Pseudomonas aeruginosa nosZ (Nitrous-oxide reductase) [Q9HYL2]

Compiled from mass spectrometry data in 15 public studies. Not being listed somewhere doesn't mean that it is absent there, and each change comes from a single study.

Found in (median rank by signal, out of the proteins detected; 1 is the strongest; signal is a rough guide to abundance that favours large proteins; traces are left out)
cultured cells (Pseudomonas aeruginosa with Pseudomonas phage WCHPA-P1)	no. 100 of 3400 (1 study)
cultured cells	no. 450 of 2700 (11 studies, middle half 210 to 820)
pellicle biofilm	no. 490 of 1800 (1 study)
intracellular in epithelial cells (Pseudomonas aeruginosa with Homo sapiens)	no. 1000 of 4200 (1 study)
cultured cells (Pseudomonas aeruginosa with Pseudomonas phage phiKZ)	no. 1500 of 3000 (2 studies, 1500 to 1600)

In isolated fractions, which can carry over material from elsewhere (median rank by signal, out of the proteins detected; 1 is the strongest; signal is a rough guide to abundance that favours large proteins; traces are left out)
cultured cells, membranes	no. 1000 of 3600 (1 study)

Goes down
Pseudomonas aeruginosa cultured in LB medium to early stationary phase | oxaborole-resistant mutant 10 vs wild type | 1.9x (n=4)
Pseudomonas aeruginosa cultured in LB medium to early stationary phase | oxaborole-resistant mutant 11 vs wild type | 1.6x (n=4)
Pseudomonas aeruginosa UCBPP-PA14 cells in MOPS minimal medium | nutrient-replete growth vs 48 h nitrogen starvation | 2.1x (n=4)